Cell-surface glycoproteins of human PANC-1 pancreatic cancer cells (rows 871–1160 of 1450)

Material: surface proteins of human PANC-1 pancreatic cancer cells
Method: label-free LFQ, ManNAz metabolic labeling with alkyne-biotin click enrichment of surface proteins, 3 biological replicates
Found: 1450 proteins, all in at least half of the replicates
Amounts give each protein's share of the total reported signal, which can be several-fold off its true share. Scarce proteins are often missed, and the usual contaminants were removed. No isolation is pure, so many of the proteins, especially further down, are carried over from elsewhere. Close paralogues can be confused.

| Symbol | Protein name | Amount (ppm) | Seen in |
| --- | --- | --- | --- |
| RECK | Reversion-inducing cysteine-rich protein with Kazal motifs | 20 | 3/3 |
| LIPH | Lipase member H | 20 | 3/3 |
| ATP5PO | ATP synthase peripheral stalk subunit OSCP, mitochondrial | 20 | 3/3 |
| SAAL1 | Protein SAAL1 | 20 | 3/3 |
| MIF | Macrophage migration inhibitory factor | 20 | 3/3 |
| ANXA1 | Annexin A1 | 20 | 3/3 |
| DERL2 | Derlin-2 | 20 | 3/3 |
| MAP2K4 | Dual specificity mitogen-activated protein kinase kinase 4 | 20 | 3/3 |
| TRAPPC5 | Trafficking protein particle complex subunit 5 | 20 | 3/3 |
| EXOC8 | Exocyst complex component 8 | 20 | 3/3 |
| ATP6AP1 | V-type proton ATPase subunit S1 | 20 | 3/3 |
| PRPS1/PRPS1L1/PRPS2 | Ribose-phosphate pyrophosphokinase 1 | 20 | 3/3 |
| ISG20 | Interferon-stimulated gene 20 kDa protein | 20 | 3/3 |
| ABCA7 | Phospholipid-transporting ATPase ABCA7 | 20 | 3/3 |
| L2HGDH | L-2-hydroxyglutarate dehydrogenase, mitochondrial | 20 | 3/3 |
| PDLIM7 | PDZ and LIM domain protein 7 | 20 | 3/3 |
| ABCF3 | ATP-binding cassette sub-family F member 3 | 20 | 3/3 |
| ALG10B/ALG10 | Dol-P-Glc:Glc(2)Man(9)GlcNAc(2)-PP-Dol alpha-1,2-glucosyltransferase | 19 | 3/3 |
| NAGPA | N-acetylglucosamine-1-phosphodiester alpha-N-acetylglucosaminidase | 19 | 3/3 |
| SLC19A2 | Thiamine transporter 1 | 19 | 3/3 |
| TXNIP | Thioredoxin-interacting protein | 19 | 3/3 |
| RFC4 | Replication factor C subunit 4 | 19 | 3/3 |
| EI24 | Etoposide-induced protein 2.4 homolog | 19 | 3/3 |
| MYO1C | Unconventional myosin-Ic | 19 | 3/3 |
| IL4R | Interleukin-4 receptor subunit alpha | 19 | 3/3 |
| CRTC3 | CREB-regulated transcription coactivator 3 | 19 | 3/3 |
| TELO2 | Telomere length regulation protein TEL2 homolog | 19 | 3/3 |
| GLRX3 | Glutaredoxin-3 | 19 | 3/3 |
| PTGES2 | Prostaglandin E synthase 2 | 18 | 3/3 |
| STK39 | STE20/SPS1-related proline-alanine-rich protein kinase | 18 | 3/3 |
| PLOD2 | Procollagen-lysine,2-oxoglutarate 5-dioxygenase 2 | 18 | 3/3 |
| ERBB3 | Receptor tyrosine-protein kinase erbB-3 | 18 | 3/3 |
| HSDL2 | Hydroxysteroid dehydrogenase-like protein 2 | 18 | 3/3 |
| TK1 | Thymidine kinase, cytosolic | 18 | 3/3 |
| SHMT2 | Serine hydroxymethyltransferase, mitochondrial | 18 | 3/3 |
| MAT2A | S-adenosylmethionine synthase isoform type-2 | 18 | 3/3 |
| MRI1 | Methylthioribose-1-phosphate isomerase | 18 | 3/3 |
| TMC6 | Transmembrane channel-like protein 6 | 18 | 3/3 |
| KDELR1 | ER lumen protein-retaining receptor 1 | 18 | 3/3 |
| IL18R1 | Interleukin-18 receptor 1 | 18 | 3/3 |
| PCDHGC3 | Protocadherin gamma-C3 | 18 | 3/3 |
| GALK1 | Galactokinase | 18 | 3/3 |
| YWHAE | 14-3-3 protein epsilon | 18 | 3/3 |
| PXN | Paxillin | 18 | 3/3 |
| HSPH1 | Heat shock protein 105 kDa | 18 | 3/3 |
| CYFIP1/CYFIP2 | Cytoplasmic FMR1-interacting protein 1 | 18 | 3/3 |
| XPO4 | Exportin-4 | 18 | 3/3 |
| TSPAN14 | Tetraspanin-14 | 18 | 3/3 |
| PARL | Presenilin-associated rhomboid-like protein, mitochondrial | 18 | 3/3 |
| ADAMTSL4 | ADAMTS-like protein 4 | 18 | 3/3 |
| ATP5MG | ATP synthase F(0) complex subunit g, mitochondrial | 17 | 3/3 |
| DNASE1L1 | Deoxyribonuclease-1-like 1 | 17 | 3/3 |
| CSF1 | Macrophage colony-stimulating factor 1 | 17 | 3/3 |
| CDIPT | CDP-diacylglycerol--inositol 3-phosphatidyltransferase | 17 | 3/3 |
| IPO11 | Importin-11 | 17 | 3/3 |
| TBXA2R | Thromboxane A2 receptor | 17 | 3/3 |
| DIS3 | Exosome complex exonuclease RRP44 | 17 | 3/3 |
| HSPA8 | Heat shock cognate 71 kDa protein | 17 | 3/3 |
| CD83 | CD83 antigen | 17 | 3/3 |
| DNM1L | Dynamin-1-like protein | 17 | 3/3 |
| SPNS2 | Sphingosine-1-phosphate transporter SPNS2 | 17 | 3/3 |
| RPL22 | Large ribosomal subunit protein eL22 | 17 | 3/3 |
| SERINC1 | Serine incorporator 1 | 17 | 3/3 |
| HPRT1 | Hypoxanthine-guanine phosphoribosyltransferase | 17 | 3/3 |
| MMP16 | Matrix metalloproteinase-16 | 17 | 3/3 |
| IFNAR2 | Interferon alpha/beta receptor 2 | 17 | 3/3 |
| SASS6 | Spindle assembly abnormal protein 6 homolog | 17 | 3/3 |
| PRSS21 | Testisin | 17 | 3/3 |
| VAPA | Vesicle-associated membrane protein-associated protein A | 17 | 3/3 |
| AGPAT2 | 1-acyl-sn-glycerol-3-phosphate acyltransferase beta | 17 | 3/3 |
| RHOT1 | Mitochondrial Rho GTPase 1 | 17 | 3/3 |
| NEGR1 | Neuronal growth regulator 1 | 17 | 2/3 |
| CD9 | CD9 antigen | 17 | 3/3 |
| GOLPH3L | Golgi phosphoprotein 3-like | 17 | 3/3 |
| RHOG | Rho-related GTP-binding protein RhoG | 17 | 3/3 |
| RRAS2/RRAS | Ras-related protein R-Ras2 | 16 | 3/3 |
| EP300/CREBBP | Histone acetyltransferase p300 | 16 | 3/3 |
| OSGEPL1 | tRNA N6-adenosine threonylcarbamoyltransferase, mitochondrial | 16 | 3/3 |
| ALG12 | Dol-P-Man:Man(7)GlcNAc(2)-PP-Dol alpha-1,6-mannosyltransferase | 16 | 3/3 |
| SLC7A2 | Cationic amino acid transporter 2 | 16 | 3/3 |
| TTC27 | Tetratricopeptide repeat protein 27 | 16 | 3/3 |
| SOWAHC | Ankyrin repeat domain-containing protein SOWAHC | 16 | 3/3 |
| PTPN12 | Tyrosine-protein phosphatase non-receptor type 12 | 16 | 3/3 |
| LDHB | L-lactate dehydrogenase B chain | 16 | 3/3 |
| DISP2 | Protein dispatched homolog 2 | 16 | 3/3 |
| LASP1 | LIM and SH3 domain protein 1 | 16 | 3/3 |
| TMEM51 | Transmembrane protein 51 | 15 | 3/3 |
| CYRIB | CYFIP-related Rac1 interactor B | 15 | 3/3 |
| HRH1 | Histamine H1 receptor | 15 | 3/3 |
| ITPRIP | Inositol 1,4,5-trisphosphate receptor-interacting protein | 15 | 3/3 |
| CLCN7 | H(+)/Cl(-) exchange transporter 7 | 15 | 3/3 |
| PRTG | Protogenin | 15 | 3/3 |
| TPP1 | Tripeptidyl-peptidase 1 | 15 | 3/3 |
| JAK2 | Tyrosine-protein kinase JAK2 | 15 | 3/3 |
| MYADM | Myeloid-associated differentiation marker | 15 | 3/3 |
| NCAPD2 | Condensin complex subunit 1 | 15 | 3/3 |
| GLUD1/GLUD2 | Glutamate dehydrogenase 1, mitochondrial | 15 | 3/3 |
| PON2 | Serum paraoxonase/arylesterase 2 | 15 | 3/3 |
| ACSL1 | Long-chain-fatty-acid--CoA ligase 1 | 15 | 3/3 |
| CRIM1 | Cysteine-rich motor neuron 1 protein | 15 | 3/3 |
| PLXNB1 | Plexin-B1 | 15 | 3/3 |
| SPPL2A | Signal peptide peptidase-like 2A | 15 | 3/3 |
| AAAS | Aladin | 15 | 3/3 |
| FAM3C | Protein FAM3C | 15 | 3/3 |
| TIMMDC1 | Complex I assembly factor TIMMDC1, mitochondrial | 15 | 3/3 |
| TIMM29 | Mitochondrial import inner membrane translocase subunit Tim29 | 15 | 3/3 |
| SH3BP4 | SH3 domain-binding protein 4 | 15 | 3/3 |
| SEPTIN9 | Septin-9 | 15 | 3/3 |
| NPDC1 | Neural proliferation differentiation and control protein 1 | 15 | 3/3 |
| HMOX2 | Heme oxygenase 2 | 15 | 3/3 |
| ARFGEF2 | Brefeldin A-inhibited guanine nucleotide-exchange protein 2 | 15 | 3/3 |
| ABCA5 | Cholesterol transporter ABCA5 | 14 | 3/3 |
| FZD1 | Frizzled-1 | 14 | 3/3 |
| MELTF | Melanotransferrin | 14 | 3/3 |
| TBCD | Tubulin-specific chaperone D | 14 | 3/3 |
| BACE2 | Beta-secretase 2 | 14 | 3/3 |
| IMPA2 | Inositol monophosphatase 2 | 14 | 3/3 |
| SLC29A2 | Equilibrative nucleoside transporter 2 | 14 | 3/3 |
| NDUFA4 | Cytochrome c oxidase subunit NDUFA4 | 14 | 3/3 |
| SDC3 | Syndecan-3 | 14 | 3/3 |
| GPR39 | G-protein coupled receptor 39 | 14 | 3/3 |
| FECH | Ferrochelatase, mitochondrial | 14 | 3/3 |
| SNAP23 | Synaptosomal-associated protein 23 | 14 | 3/3 |
| PCDH7 |  | 14 | 3/3 |
| NHERF1 | Na(+)/H(+) exchange regulatory cofactor NHE-RF1 | 14 | 3/3 |
| XXYLT1 | Xyloside xylosyltransferase 1 | 14 | 3/3 |
| RPS7 | Small ribosomal subunit protein eS7 | 13 | 3/3 |
| TTK | Dual specificity protein kinase TTK | 13 | 3/3 |
| MYG1 | MYG1 exonuclease | 13 | 3/3 |
| ABCD3 | ATP-binding cassette sub-family D member 3 | 13 | 3/3 |
| LIFR | Leukemia inhibitory factor receptor | 13 | 3/3 |
| FAT4 | Protocadherin Fat 4 | 13 | 3/3 |
| LLPH | Protein LLP homolog | 13 | 3/3 |
| FKBP8 | Peptidyl-prolyl cis-trans isomerase FKBP8 | 13 | 3/3 |
| PPP1CA/PPP1CC/PPP1CB | Serine/threonine-protein phosphatase PP1-alpha catalytic subunit | 13 | 3/3 |
| ILK | Scaffold protein ILK | 13 | 3/3 |
| ALG5 | Dolichyl-phosphate beta-glucosyltransferase | 13 | 3/3 |
| GNB2/GNB1 | Guanine nucleotide-binding protein G(I)/G(S)/G(T) subunit beta-2 | 13 | 3/3 |
| NSDHL | Sterol-4-alpha-carboxylate 3-dehydrogenase, decarboxylating | 13 | 3/3 |
| THSD4 | Thrombospondin type-1 domain-containing protein 4 | 13 | 3/3 |
| RIMOC1 | RAB7A-interacting MON1-CCZ1 complex subunit 1 | 13 | 3/3 |
| PRAF2 | PRA1 family protein 2 | 13 | 3/3 |
| ERGIC2 | Endoplasmic reticulum-Golgi intermediate compartment protein 2 | 13 | 3/3 |
| SLC35F2 | Solute carrier family 35 member F2 | 13 | 3/3 |
| DECR2 | Peroxisomal 2,4-dienoyl-CoA reductase [(3E)-enoyl-CoA-producing] | 13 | 3/3 |
| DDX19B/DDX19A | ATP-dependent RNA helicase DDX19B | 13 | 3/3 |
| ECHDC1 | Ethylmalonyl-CoA decarboxylase | 13 | 3/3 |
| DNAJA1 | DnaJ homolog subfamily A member 1 | 13 | 3/3 |
| LANCL1 | Glutathione S-transferase LANCL1 | 12 | 3/3 |
| BTAF1 | TATA-binding protein-associated factor 172 | 12 | 3/3 |
| LETM1 | Mitochondrial proton/calcium exchanger protein | 12 | 3/3 |
| GNAI1 | Guanine nucleotide-binding protein G(i) subunit alpha-1 | 12 | 3/3 |
| LDLRAD3 | Low-density lipoprotein receptor class A domain-containing protein 3 | 12 | 3/3 |
| OTULIN | Ubiquitin thioesterase otulin | 12 | 3/3 |
| HM13 | Signal peptide peptidase | 12 | 3/3 |
| PLIN3 | Perilipin-3 | 12 | 3/3 |
| UQCR10 | Cytochrome b-c1 complex subunit 9 | 12 | 3/3 |
| RPL37A | Large ribosomal subunit protein eL43 | 12 | 2/3 |
| HSP90AA1 | Heat shock protein HSP 90-alpha | 12 | 3/3 |
| ABCF2 | ATP-binding cassette sub-family F member 2 | 12 | 3/3 |
| APOL2 | Apolipoprotein L2 | 12 | 3/3 |
| KNTC1 | Kinetochore-associated protein 1 | 12 | 3/3 |
| SLC43A2 | Large neutral amino acids transporter small subunit 4 | 12 | 3/3 |
| CNP | 2',3'-cyclic-nucleotide 3'-phosphodiesterase | 12 | 3/3 |
| NOSIP | Nitric oxide synthase-interacting protein | 12 | 3/3 |
| ACAA1 | 3-ketoacyl-CoA thiolase, peroxisomal | 12 | 3/3 |
| HSDL1 | Inactive hydroxysteroid dehydrogenase-like protein 1 | 12 | 3/3 |
| UTRN | Utrophin | 12 | 3/3 |
| RSL1D1 | Ribosomal L1 domain-containing protein 1 | 12 | 3/3 |
| GLMN | Glomulin | 12 | 3/3 |
| ADGRD1 | Adhesion G-protein coupled receptor D1 | 12 | 3/3 |
| ESYT1 | Extended synaptotagmin-1 | 12 | 3/3 |
| PHB2 | Prohibitin-2 | 12 | 3/3 |
| GPAT3 | Glycerol-3-phosphate acyltransferase 3 | 12 | 3/3 |
| FADS3 | Fatty acid desaturase 3 | 12 | 3/3 |
| SACM1L | Phosphatidylinositol-3-phosphatase SAC1 | 12 | 2/3 |
| CASK | Peripheral plasma membrane protein CASK | 12 | 3/3 |
| RAB10 | Ras-related protein Rab-10 | 12 | 3/3 |
| FARSA | Phenylalanine--tRNA ligase alpha subunit | 12 | 3/3 |
| TMEM223 | Transmembrane protein 223 | 12 | 3/3 |
| TMEM94 | Transmembrane protein 94 | 12 | 3/3 |
| PPM1G | Protein phosphatase 1G | 12 | 3/3 |
| MAP4K4 | Mitogen-activated protein kinase kinase kinase kinase 4 | 12 | 3/3 |
| SEC22B | Vesicle-trafficking protein SEC22b | 12 | 3/3 |
| SDR16C5 | Epidermal retinol dehydrogenase 2 | 11 | 3/3 |
| SYMPK | Symplekin | 11 | 3/3 |
| POLDIP3 | Polymerase delta-interacting protein 3 | 11 | 3/3 |
| RNF223 | RING finger protein 223 | 11 | 2/3 |
| NUP188 | Nucleoporin NUP188 | 11 | 3/3 |
| EFCAB14 | EF-hand calcium-binding domain-containing protein 14 | 11 | 3/3 |
| YBEY | Endoribonuclease YbeY | 11 | 3/3 |
| HYAL2 | Hyaluronidase-2 | 11 | 2/3 |
| DNAJC7 | DnaJ homolog subfamily C member 7 | 11 | 3/3 |
| LRRC8E | Volume-regulated anion channel subunit LRRC8E | 11 | 3/3 |
| RICTOR | Rapamycin-insensitive companion of mTOR | 11 | 3/3 |
| RHBDD2 | Rhomboid domain-containing protein 2 | 11 | 3/3 |
| ZFPL1 | Zinc finger protein-like 1 | 11 | 3/3 |
| MCM3 | DNA replication licensing factor MCM3 | 11 | 3/3 |
| CTNNA1 | Catenin alpha-1 | 11 | 3/3 |
| ATP5PB | ATP synthase peripheral stalk subunit b, mitochondrial | 11 | 3/3 |
| PELO | Protein pelota homolog | 11 | 3/3 |
| PKN2 | Serine/threonine-protein kinase N2 | 11 | 3/3 |
| NDE1/NDEL1 | Nuclear distribution protein nudE homolog 1 | 11 | 3/3 |
| CDON | Cell adhesion molecule-related/down-regulated by oncogenes | 11 | 3/3 |
| SLC9A6 | Sodium/hydrogen exchanger 6 | 11 | 3/3 |
| DDX12P | Putative ATP-dependent DNA helicase DDX12 | 11 | 3/3 |
| ATP5F1C | ATP synthase F(1) complex subunit gamma, mitochondrial | 11 | 3/3 |
| PPP2R2A/PPP2R2D | Serine/threonine-protein phosphatase 2A 55 kDa regulatory subunit B alpha isoform | 11 | 3/3 |
| RBBP7 | Histone-binding protein RBBP7 | 11 | 3/3 |
| PHB1 | Prohibitin 1 | 11 | 3/3 |
| COQ8B | Atypical kinase COQ8B, mitochondrial | 11 | 3/3 |
| ZYX | Zyxin | 11 | 3/3 |
| STOM | Stomatin | 10 | 3/3 |
| CTAG2 | Cancer/testis antigen 2 | 10 | 2/3 |
| GLT8D1 | Glycosyltransferase 8 domain-containing protein 1 | 10 | 3/3 |
| ICMT | Protein-S-isoprenylcysteine O-methyltransferase | 10 | 3/3 |
| DDX20 | Probable ATP-dependent RNA helicase DDX20 | 10 | 3/3 |
| TYK2 | Non-receptor tyrosine-protein kinase TYK2 | 10 | 3/3 |
| ABCE1 | ATP-binding cassette sub-family E member 1 | 10 | 3/3 |
| MFN2 | Mitofusin-2 | 10 | 3/3 |
| SLC46A1 | Proton-coupled folate transporter | 10 | 3/3 |
| OXSR1 | Serine/threonine-protein kinase OSR1 | 10 | 3/3 |
| XPO6 | Exportin-6 | 10 | 3/3 |
| BTN3A1 | Butyrophilin subfamily 3 member A1 | 10 | 3/3 |
| NNMT | Nicotinamide N-methyltransferase | 10 | 3/3 |
| SFXN4 | Sideroflexin-4 | 10 | 3/3 |
| CYBC1 | Cytochrome b-245 chaperone 1 | 10 | 2/3 |
| NTN4 | Netrin-4 | 9.9 | 3/3 |
| PFKL | ATP-dependent 6-phosphofructokinase, liver type | 9.8 | 2/3 |
| TNFAIP2 | Tumor necrosis factor alpha-induced protein 2 | 9.8 | 3/3 |
| PRDX5 | Peroxiredoxin-5, mitochondrial | 9.8 | 3/3 |
| PRDX4 | Peroxiredoxin-4 | 9.8 | 3/3 |
| EIF2B5 | Translation initiation factor eIF2B subunit epsilon | 9.7 | 3/3 |
| SMTN | Smoothelin | 9.7 | 3/3 |
| DYNLL1 | Dynein light chain 1, cytoplasmic | 9.7 | 3/3 |
| TPM3 | Tropomyosin alpha-3 chain | 9.6 | 2/3 |
| CSPG5 | Chondroitin sulfate proteoglycan 5 | 9.5 | 3/3 |
| PSMA5 | Proteasome subunit alpha type-5 | 9.5 | 3/3 |
| IFIT3 | Interferon-induced protein with tetratricopeptide repeats 3 | 9.5 | 3/3 |
| STOML2 | Stomatin-like protein 2, mitochondrial | 9.5 | 3/3 |
| TST | Thiosulfate sulfurtransferase | 9.4 | 3/3 |
| PRRC2C | Protein PRRC2C | 9.3 | 3/3 |
| DLD | Dihydrolipoyl dehydrogenase, mitochondrial | 9.3 | 3/3 |
| ATP11A | Phospholipid-transporting ATPase IH | 9.2 | 3/3 |
| KRIT1 | Krev interaction trapped protein 1 | 9.2 | 3/3 |
| RAB32/RAB29/RAB38 | Ras-related protein Rab-32 | 9.2 | 3/3 |
| TNFRSF1A | Tumor necrosis factor receptor superfamily member 1A | 9.2 | 3/3 |
| SLC35E1 | Solute carrier family 35 member E1 | 9.1 | 3/3 |
| INF2 | Inverted formin-2 | 9.1 | 3/3 |
| ARL6IP5 | PRA1 family protein 3 | 9.1 | 3/3 |
| TARDBP | TAR DNA-binding protein 43 | 9.1 | 3/3 |
| GNPAT | Dihydroxyacetone phosphate acyltransferase | 9 | 3/3 |
| KIAA2013 | Uncharacterized protein KIAA2013 | 9 | 3/3 |
| SUCLG1 | Succinate--CoA ligase [ADP/GDP-forming] subunit alpha, mitochondrial | 9 | 3/3 |
| IRAK1 | Interleukin 1 receptor associated kinase 1 | 8.9 | 3/3 |
| RHBDF2 | Inactive rhomboid protein 2 | 8.9 | 3/3 |
| NOTCH1 | Neurogenic locus notch homolog protein 1 | 8.9 | 3/3 |
| THADA | tRNA (32-2'-O)-methyltransferase regulator THADA | 8.9 | 3/3 |
| PRDX3 | Thioredoxin-dependent peroxide reductase, mitochondrial | 8.9 | 3/3 |
| ZW10 | Centromere/kinetochore protein zw10 homolog | 8.9 | 3/3 |
| ADAM22 | Disintegrin and metalloproteinase domain-containing protein 22 | 8.9 | 3/3 |
| GALNT7 | N-acetylgalactosaminyltransferase 7 | 8.8 | 3/3 |
| TRPM7 | Transient receptor potential cation channel subfamily M member 7 | 8.8 | 3/3 |
| PPP3CA/PPP3CB | Protein phosphatase 3 catalytic subunit alpha | 8.8 | 3/3 |
| FAM210A | Protein FAM210A | 8.8 | 3/3 |
| BASP1 | Brain acid soluble protein 1 | 8.7 | 2/3 |
| MCU | Calcium uniporter protein, mitochondrial | 8.7 | 3/3 |
| ACVR2A | Activin receptor type-2A | 8.7 | 3/3 |
| ATP6V0A1 | V-type proton ATPase 116 kDa subunit a 1 | 8.6 | 3/3 |
| PTPN9 | Tyrosine-protein phosphatase non-receptor type 9 | 8.6 | 3/3 |
| SPCS2 | Signal peptidase complex subunit 2 | 8.5 | 3/3 |
| MRPL14 | Large ribosomal subunit protein uL14m | 8.5 | 3/3 |
| UBA1 | Ubiquitin-like modifier-activating enzyme 1 | 8.5 | 3/3 |
| SPPL2B | Signal peptide peptidase-like 2B | 8.4 | 3/3 |
| NHERF2 | Na(+)/H(+) exchange regulatory cofactor NHE-RF2 | 8.4 | 3/3 |
| LATS1 | Serine/threonine-protein kinase LATS1 | 8.4 | 3/3 |
| EXOC5 | Exocyst complex component 5 | 8.3 | 3/3 |
| ATL3 | Atlastin-3 | 8.3 | 3/3 |
| GLG1 | Golgi apparatus protein 1 | 8.2 | 3/3 |
| RTN4R | Reticulon-4 receptor | 8.2 | 3/3 |
| ITM2B | Integral membrane protein 2B | 8.1 | 3/3 |
| PSMA7/PSMA8 | Proteasome subunit alpha type-7 | 8.1 | 3/3 |
| YES1 | Tyrosine-protein kinase Yes | 8.1 | 3/3 |
| ENDOD1 | Endonuclease domain-containing 1 protein | 8.1 | 3/3 |
| HK2 | Hexokinase-2 | 7.9 | 3/3 |
| FAP | Prolyl endopeptidase FAP | 7.9 | 3/3 |
| NCOA2 | Nuclear receptor coactivator 2 | 7.8 | 3/3 |
| PISD | Phosphatidylserine decarboxylase proenzyme, mitochondrial | 7.8 | 3/3 |
| SDHB | Succinate dehydrogenase [ubiquinone] iron-sulfur subunit, mitochondrial | 7.8 | 3/3 |
| GMPPA | Mannose-1-phosphate guanylyltransferase regulatory subunit alpha | 7.8 | 3/3 |